Title: RPN6 (26S proteasome regulatory subunit RPN6) in Saccharomyces cerevisiae

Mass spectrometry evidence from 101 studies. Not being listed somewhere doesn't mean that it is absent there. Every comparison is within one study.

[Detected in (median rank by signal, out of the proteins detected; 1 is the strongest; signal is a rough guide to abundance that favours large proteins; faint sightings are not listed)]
meiotic cells; #350 of 2600 (1 study)
cultured cells; #530 of 2900 (89 studies, middle half 450 to 720)
colonies; #970 of 2500 (1 study)

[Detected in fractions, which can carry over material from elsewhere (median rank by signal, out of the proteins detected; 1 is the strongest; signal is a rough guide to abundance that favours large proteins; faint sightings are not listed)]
cultured cells, cytosol; #140 of 2600 (1 study)
cultured cells, 1,000 g pellet; #200 of 3900 (1 study)
cultured cells, 6,000 g pellet; #240 of 4000 (1 study)
cultured cells, 3,000 g pellet; #260 of 3900 (1 study)
cultured cells, 12,000 g pellet; #280 of 3600 (1 study)
cultured cells, 24,000 g pellet; #290 of 3400 (1 study)
cultured cells, 78,000 g pellet; #260 of 2800 (1 study)
cultured cells, vacuoles; #280 of 1600 (2 studies, 200 to 360)
cultured cells, soluble fraction; #550 of 2700 (3 studies, 500 to 670)
cultured cells, crude membranes; #650 of 3500 (1 study)
cultured cells, nucleus; #750 of 3400 (2 studies, 740 to 760)
cultured cells, insoluble fraction; #720 of 3000 (2 studies, 720 to 730)
cultured cells, chromatin; #920 of 4300 (2 studies, 740 to 1100)
cultured cells, mitochondria; #970 of 4100 (1 study)

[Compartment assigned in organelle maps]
proteasome; yeast cells

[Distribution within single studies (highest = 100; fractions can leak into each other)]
fractions of cultured cells: whole 100, crude membranes 51, carbonate-washed membranes 18, ER membranes, Rtn1 immunoisolation 18
fractions of cultured cells: 100 kDa filter retentate 100, 50 kDa filter retentate 23, 30 kDa filter retentate 14
fractions of cultured cells: cytosol 100, 1,000 g pellet 62, 3,000 g pellet 48, 6,000 g pellet 41, down to 78,000 g pellet 26

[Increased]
nitrogen limitation (C/N 30) vs carbon limitation — Saccharomyces cerevisiae chemostat cultures at dilution rate 0.2 per hour — 1.4× (n=2)
nitrogen limitation (C/N 50) vs carbon limitation — Saccharomyces cerevisiae chemostat cultures at dilution rate 0.2 per hour — 1.8× (n=2)
12 °C vs 30 °C — Saccharomyces cerevisiae bioethanol strain Ethanol Red grown in anaerobic glucose-limited chemostats — 3× (n=3)
Zeocin vs untreated, in wild-type cells — chromatin fraction of alpha-factor G1-arrested Saccharomyces cerevisiae cells — 1.4× (n=3)
Hsf1 depletion with Msn2/Msn4 deletion vs wild type, at 37 °C for 60 min — Saccharomyces cerevisiae cells — 1.7× (n=3)

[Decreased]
rpn4 deletion vs wild type, both untreated — wild-type Saccharomyces cerevisiae cells grown in SCD medium — 1.6× (n=4)
10 mM 3-AT (15 min) vs untreated, monosome fraction — sucrose gradient fractions of formaldehyde-crosslinked cytoplasmic extracts from Saccharomyces cerevisiae BY4741 cells — 2.4× (n=4)

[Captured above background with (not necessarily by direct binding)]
GFP-Sgt1 pull-down vs GFP alone, at 30 °C — anti-GFP pull-downs from Saccharomyces cerevisiae cells expressing GFP or GFP-Sgt1 — 2.1× (n=4)
His-Hsc82 pull-down vs untagged strain pull-down — cobalt-affinity pull-downs from UV-irradiated Saccharomyces cerevisiae W303 cells — quantified only in His-Hsc82 WT (n=3)
Mcm4-GFP pull-down vs untagged control, both untreated — GFP-trap pull-downs from Saccharomyces cerevisiae W303 cells — 5.7× (n=4)
Mcm4-GFP pull-down vs untagged control, both with MMS — GFP-trap pull-downs from Saccharomyces cerevisiae W303 cells — 3.1× (n=3)

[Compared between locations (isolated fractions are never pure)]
pellet vs supernatant fraction, unstressed — high-speed sedimentation fractions of cross-linked lysate of Saccharomyces cerevisiae cells expressing Myc-tagged Tpk3 — 4.5× lower (n=3)